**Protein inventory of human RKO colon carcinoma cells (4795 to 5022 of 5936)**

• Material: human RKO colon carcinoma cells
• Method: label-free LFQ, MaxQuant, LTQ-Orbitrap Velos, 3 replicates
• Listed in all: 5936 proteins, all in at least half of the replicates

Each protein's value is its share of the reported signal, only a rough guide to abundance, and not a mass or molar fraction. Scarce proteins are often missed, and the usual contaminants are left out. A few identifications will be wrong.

gene_name	protein_name	amount (ppm)	found_in
RNF214	RING finger protein 214	10	3/3
NHLRC3	NHL repeat-containing protein 3	10	3/3
YIPF5	Protein YIPF5	10	2/3
WDR33	pre-mRNA 3' end processing protein WDR33	10	3/3
MED22	Mediator of RNA polymerase II transcription subunit 22	10	3/3
CNOT4	CCR4-NOT transcription complex subunit 4	10	2/3
TMX2	Thioredoxin-related transmembrane protein 2	9.9	3/3
CTSL	Procathepsin L	9.9	2/3
SNAPIN	SNARE-associated protein Snapin	9.9	2/3
GTF2A1	Transcription initiation factor IIA subunit 1	9.9	2/3
OCLN	Occludin	9.9	3/3
ATP1B1	Sodium/potassium-transporting ATPase subunit beta-1	9.9	3/3
CARNMT1	Carnosine N-methyltransferase	9.9	2/3
NADK	NAD kinase	9.9	3/3
LIN7C	Protein lin-7 homolog C	9.8	3/3
EGLN1	Egl nine homolog 1	9.8	2/3
AXL	Tyrosine-protein kinase receptor UFO	9.8	3/3
PECAM1	Platelet endothelial cell adhesion molecule	9.8	3/3
UBAC2	Ubiquitin-associated domain-containing protein 2	9.8	2/3
ORMDL2	ORM1-like protein 2	9.7	3/3
TMEM245	Transmembrane protein 245	9.7	2/3
SURF2	Surfeit locus protein 2	9.7	2/3
POLR2J/POLR2J2/POLR2J3	DNA-directed RNA polymerase II subunit RPB11-a	9.7	2/3
CIT	Citron Rho-interacting kinase	9.7	3/3
SLC35B2	Adenosine 3'-phospho 5'-phosphosulfate transporter 1	9.7	2/3
STK25	Serine/threonine-protein kinase 25	9.7	3/3
PDCD7	Programmed cell death protein 7	9.7	2/3
EPS8L2	Epidermal growth factor receptor kinase substrate 8-like protein 2	9.7	3/3
FBXO6	F-box only protein 6	9.7	2/3
CDYL	Chromodomain Y-like protein	9.7	2/3
POLE3	DNA polymerase epsilon subunit 3	9.7	2/3
FAM118B	Protein FAM118B	9.7	2/3
MORF4L2	Mortality factor 4-like protein 2	9.6	3/3
SNX27	Sorting nexin-27	9.6	3/3
TUBA8	Tubulin alpha-8 chain	9.6	2/3
MRPL30	Large ribosomal subunit protein uL30m	9.6	2/3
C19orf25	UPF0449 protein C19orf25	9.6	2/3
XPR1	Solute carrier family 53 member 1	9.6	2/3
RABIF	Guanine nucleotide exchange factor MSS4	9.6	2/3
ZDHHC6	Palmitoyltransferase ZDHHC6	9.5	2/3
ESS2	Splicing factor ESS-2 homolog	9.5	2/3
RIN1	Ras and Rab interactor 1	9.5	3/3
ITPKC	Inositol-trisphosphate 3-kinase C	9.5	2/3
LLPH	Protein LLP homolog	9.5	3/3
BRD3	Bromodomain-containing protein 3	9.5	2/3
ENO3	Beta-enolase	9.5	3/3
ACTR3B	Actin-related protein 3B	9.5	2/3
SH3PXD2B	SH3 and PX domain-containing protein 2B	9.5	3/3
HELB	DNA helicase B	9.5	3/3
TLCD4	TLC domain-containing protein 4	9.4	2/3
ENPP4	Bis(5'-adenosyl)-triphosphatase ENPP4	9.4	3/3
CIC	Protein capicua homolog	9.4	3/3
RAB32	Ras-related protein Rab-32	9.4	3/3
PLPP2	Phospholipid phosphatase 2	9.4	2/3
SNX17	Sorting nexin-17	9.4	2/3
SMCR8	Guanine nucleotide exchange protein SMCR8	9.4	3/3
CNNM3	Metal transporter CNNM3	9.3	3/3
PLEKHG3	Pleckstrin homology domain-containing family G member 3	9.3	3/3
PIK3R1	Phosphatidylinositol 3-kinase regulatory subunit alpha	9.3	3/3
TPD52L1	Tumor protein D53	9.3	3/3
RFX1	MHC class II regulatory factor RFX1	9.3	3/3
TRIM3	Tripartite motif-containing protein 3	9.3	2/3
R3HDM1	R3H domain-containing protein 1	9.3	3/3
PLEKHM2	Pleckstrin homology domain-containing family M member 2	9.3	2/3
BRIP1	Fanconi anemia group J protein	9.3	3/3
TUT4	Terminal uridylyltransferase 4	9.3	3/3
ARMC1	Armadillo repeat-containing protein 1	9.2	3/3
KNL1	Outer kinetochore KNL1 complex subunit KNL1	9.2	3/3
GATC	Glutamyl-tRNA(Gln) amidotransferase subunit C, mitochondrial	9.2	3/3
ABHD17B	Alpha/beta hydrolase domain-containing protein 17B	9.2	3/3
RILPL1	RILP-like protein 1	9.2	3/3
PIK3R2	Phosphatidylinositol 3-kinase regulatory subunit beta	9.2	3/3
CRIPT	Cysteine-rich PDZ-binding protein	9.1	2/3
ARL14EP	ARL14 effector protein	9.1	2/3
TGFB1	Transforming growth factor beta-1 proprotein	9.1	3/3
EEF2K	Eukaryotic elongation factor 2 kinase	9.1	3/3
SLC25A38	Mitochondrial glycine transporter	9.1	2/3
NKAP	NF-kappa-B-activating protein	9.1	2/3
JUND	Transcription factor JunD	9.1	3/3
FMNL2	Formin-like protein 2	9.1	3/3
KDM6A	Lysine-specific demethylase 6A	9.1	3/3
KIAA0415	KIAA0415 gene product	9.1	2/3
PPM1H	Protein phosphatase 1H	9.1	3/3
STRIP1	Striatin-interacting protein 1	9	3/3
KDM5A	Lysine-specific demethylase 5A	9	2/3
TM7SF2	Delta(14)-sterol reductase TM7SF2	9	2/3
MFN2	Mitofusin-2	9	3/3
TRAPPC6B	Trafficking protein particle complex subunit 6B	9	2/3
TUBE1	Tubulin epsilon chain	9	2/3
NVL	Nuclear valosin-containing protein-like	9	3/3
EPHB2	Ephrin type-B receptor 2	9	3/3
ATXN3	Ataxin-3	9	3/3
DAG1	Dystroglycan 1	9	3/3
CCPG1	Cell cycle progression protein 1	9	2/3
KDM3A	Lysine-specific demethylase 3A	8.9	3/3
SDR39U1	Epimerase family protein SDR39U1	8.9	3/3
SGTB	Small glutamine-rich tetratricopeptide repeat-containing protein beta	8.9	2/3
LPCAT4	Lysophospholipid acyltransferase LPCAT4	8.9	3/3
SELENOF	Selenoprotein F	8.9	3/3
STARD3	StAR-related lipid transfer protein 3	8.9	2/3
CDK8	Cyclin-dependent kinase 8	8.9	2/3
ABRAXAS1	BRCA1-A complex subunit Abraxas 1	8.9	2/3
RBM4B	RNA-binding protein 4B	8.9	2/3
COL12A1	Collagen alpha-1(XII) chain	8.9	3/3
SYNJ2	Synaptojanin-2	8.9	3/3
MTO1	5-taurinomethyluridine-[tRNA] synthase subunit MTO1, mitochondrial	8.8	3/3
SNUPN	Snurportin-1	8.8	3/3
DYRK1A	Dual specificity tyrosine-phosphorylation-regulated kinase 1A	8.8	3/3
KRIT1	Krev interaction trapped protein 1	8.8	2/3
FAM133B	Protein FAM133B	8.8	2/3
LPGAT1	Acyl-CoA:lysophosphatidylglycerol acyltransferase 1	8.8	3/3
G6PC3	Glucose-6-phosphatase 3	8.8	2/3
MAGI1	Membrane-associated guanylate kinase, WW and PDZ domain-containing protein 1	8.8	2/3
ARPIN	Arpin	8.8	2/3
TUBB4A	Tubulin beta-4A chain	8.8	3/3
IPO13	Importin-13	8.8	3/3
CCDC85C	Coiled-coil domain-containing protein 85C	8.7	3/3
SPAST	Spastin	8.7	3/3
ZHX2	Zinc fingers and homeoboxes protein 2	8.7	2/3
VPS35L	VPS35 endosomal protein-sorting factor-like	8.7	3/3
SSX2IP	Afadin- and alpha-actinin-binding protein	8.7	3/3
MAP3K2	Mitogen-activated protein kinase kinase kinase 2	8.7	3/3
IFT56	Intraflagellar transport protein 56	8.6	3/3
FAM221A	Protein FAM221A	8.6	3/3
CRBN	Protein cereblon	8.6	2/3
METTL17	Ribosome assembly protein METTL17, mitochondrial	8.6	2/3
DNTT	DNA nucleotidylexotransferase	8.6	2/3
PBXIP1	Pre-B-cell leukemia transcription factor-interacting protein 1	8.6	3/3
SMAD3	Mothers against decapentaplegic homolog 3	8.6	3/3
TAF1B	TATA box-binding protein-associated factor RNA polymerase I subunit B	8.5	3/3
DHFR	Dihydrofolate reductase	8.5	3/3
VRK2	Serine/threonine-protein kinase VRK2	8.5	3/3
DNMT3A	DNA (cytosine-5)-methyltransferase 3A	8.5	3/3
PIK3C2B	Phosphatidylinositol 4-phosphate 3-kinase C2 domain-containing subunit beta	8.5	2/3
MFF	Mitochondrial fission factor	8.5	3/3
UGT2B17/UGT2B15	UDP-glucuronosyltransferase 2B17	8.5	3/3
PEX12	Peroxisome assembly protein 12	8.5	3/3
LXN	Latexin	8.5	3/3
MED18	Mediator of RNA polymerase II transcription subunit 18	8.5	2/3
AKT1S1	Proline-rich AKT1 substrate 1	8.4	3/3
DIP2A	Disco-interacting protein 2 homolog A	8.4	3/3
IFT140	Intraflagellar transport protein 140 homolog	8.4	3/3
EXOC6B	Exocyst complex component 6B	8.4	3/3
TFPI	Tissue factor pathway inhibitor	8.4	2/3
TAF1C	TATA box-binding protein-associated factor RNA polymerase I subunit C	8.4	3/3
ACYP1	Acylphosphatase-1	8.4	3/3
RALGAPA1	Ral GTPase-activating protein subunit alpha-1	8.4	2/3
DHRS1	Dehydrogenase/reductase SDR family member 1	8.4	3/3
TAF10	Transcription initiation factor TFIID subunit 10	8.4	2/3
CYLD	Ubiquitin carboxyl-terminal hydrolase CYLD	8.4	3/3
MND1	Meiotic nuclear division protein 1 homolog	8.3	2/3
MLH1	DNA mismatch repair protein Mlh1	8.3	3/3
KYAT1	Kynurenine--oxoglutarate transaminase 1	8.3	3/3
GINS2	DNA replication complex GINS protein PSF2	8.3	3/3
OARD1	ADP-ribose glycohydrolase OARD1	8.3	2/3
SLC37A1	Glucose-6-phosphate exchanger SLC37A1	8.3	2/3
OCC1	Overexpressed in colon carcinoma 1 protein	8.3	2/3
NUBP1	Cytosolic Fe-S cluster assembly factor NUBP1	8.3	3/3
CTCF	Transcriptional repressor CTCF	8.3	2/3
PPHLN1	Periphilin-1	8.3	3/3
CIZ1	Cip1-interacting zinc finger protein	8.3	3/3
MTCH1	Mitochondrial carrier homolog 1	8.2	2/3
DLGAP5	Disks large-associated protein 5	8.2	3/3
GLB1L2	Beta-galactosidase-1-like protein 2	8.2	2/3
FAM241A	Uncharacterized protein FAM241A	8.2	2/3
RAD18	E3 ubiquitin-protein ligase RAD18	8.2	3/3
CAMKK2	Calcium/calmodulin-dependent protein kinase kinase 2	8.2	3/3
TMEM160	Transmembrane protein 160	8.2	2/3
DNAJC5	DnaJ homolog subfamily C member 5	8.2	3/3
TRIM11	E3 ubiquitin-protein ligase TRIM11	8.2	2/3
RETREG2	Reticulophagy regulator 2	8.2	2/3
VMA21	Vacuolar ATPase assembly integral membrane protein VMA21	8.2	2/3
TAF1	Transcription initiation factor TFIID subunit 1	8.1	2/3
CHRAC1	Chromatin accessibility complex protein 1	8.1	2/3
MRPL23	Large ribosomal subunit protein uL23m	8.1	2/3
FBXO3	F-box only protein 3	8.1	3/3
UBE2V2	Ubiquitin-conjugating enzyme E2 variant 2	8.1	2/3
ARHGEF16	Rho guanine nucleotide exchange factor 16	8.1	3/3
TMEM63B	Mechanosensitive cation channel TMEM63B	8.1	3/3
EFR3A	Protein EFR3 homolog A	8.1	3/3
ATP7A	Copper-transporting ATPase 1	8.1	3/3
ELOA	Elongin-A	8.1	3/3
ARMH3	Armadillo-like helical domain-containing protein 3	8.1	2/3
IFT74	Intraflagellar transport protein 74 homolog	8.1	3/3
PDRG1	p53 and DNA damage-regulated protein 1	8.1	2/3
MICAL2	[F-actin]-monooxygenase MICAL2	8	3/3
IGBP1	Immunoglobulin-binding protein 1	8	3/3
NDUFAF5	Arginine-hydroxylase NDUFAF5, mitochondrial	8	3/3
ECT2	Protein ECT2	8	3/3
GINS3	DNA replication complex GINS protein PSF3	8	3/3
ARHGEF11	Rho guanine nucleotide exchange factor 11	8	3/3
C2orf49	Ashwin	8	3/3
TCIRG1	V-type proton ATPase 116 kDa subunit a 3	8	3/3
DSCC1	Sister chromatid cohesion protein DCC1	8	3/3
BRD9	Bromodomain-containing protein 9	8	2/3
MED6	Mediator of RNA polymerase II transcription subunit 6	8	2/3
MCUB	Calcium uniporter regulatory subunit MCUb, mitochondrial	7.9	2/3
ELK3	ETS domain-containing protein Elk-3	7.9	2/3
INSR	Insulin receptor	7.9	3/3
VEZF1	Vascular endothelial zinc finger 1	7.9	2/3
RAB31	Ras-related protein Rab-31	7.9	3/3
RMDN2	Regulator of microtubule dynamics protein 2	7.9	3/3
LAMB2	Laminin subunit beta-2	7.8	3/3
AJUBA	LIM domain-containing protein ajuba	7.8	3/3
C1GALT1	Glycoprotein-N-acetylgalactosamine 3-beta-galactosyltransferase 1	7.8	2/3
NCK2	Cytoplasmic protein NCK2	7.8	3/3
CXXC1	CXXC-type zinc finger protein 1	7.8	2/3
DERL2	Derlin-2	7.8	2/3
GOLM1	Golgi membrane protein 1	7.7	3/3
RAP1A	Ras-related protein Rap-1A	7.7	2/3
RBKS	Ribokinase	7.7	2/3
N4BP2L2	NEDD4-binding protein 2-like 2	7.7	2/3
CD46	Membrane cofactor protein	7.7	3/3
CBX2	Chromobox protein homolog 2	7.7	3/3
WDFY3	WD repeat and FYVE domain-containing protein 3	7.7	2/3
GNG5	Guanine nucleotide-binding protein G(I)/G(S)/G(O) subunit gamma-5	7.7	2/3
PTPRE	Receptor-type tyrosine-protein phosphatase epsilon	7.6	3/3
BCR	Breakpoint cluster region protein	7.6	3/3
IGSF3	Immunoglobulin superfamily member 3	7.6	3/3
TUBA2	Alpha-tubulin 2	7.6	2/3
PI4KB	Phosphatidylinositol 4-kinase beta	7.6	2/3
SCRN1	Secernin-1	7.6	3/3
BORCS6	BLOC-1-related complex subunit 6	7.6	2/3
GPCPD1	Glycerophosphocholine phosphodiesterase GPCPD1	7.6	2/3
FKBP14	Peptidyl-prolyl cis-trans isomerase FKBP14	7.6	3/3
PDK3	[Pyruvate dehydrogenase (acetyl-transferring)] kinase isozyme 3, mitochondrial	7.6	3/3
GIPC2	PDZ domain-containing protein GIPC2	7.6	2/3
PHF14	PHD finger protein 14	7.6	3/3